Cricetulus griseus Cacybp Calcyclin-binding protein

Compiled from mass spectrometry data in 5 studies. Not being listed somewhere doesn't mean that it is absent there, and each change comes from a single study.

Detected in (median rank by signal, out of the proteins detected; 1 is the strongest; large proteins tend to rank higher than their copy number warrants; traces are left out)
* CHO-K1 cells  #600 of 4400 (3 studies, 420 to 930)
* CHO-K1GS cells  #690 of 4700 (1 study)

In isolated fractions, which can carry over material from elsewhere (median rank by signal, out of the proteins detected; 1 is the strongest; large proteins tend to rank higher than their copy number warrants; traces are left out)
* CHO cells, culture medium  #360 of 1400 (1 study)

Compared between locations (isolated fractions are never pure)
* Cricetulus griseus CHO-K1 cells | small extracellular vesicles vs soluble host cell protein, late death phase | quantified only in HCP late death (n=2)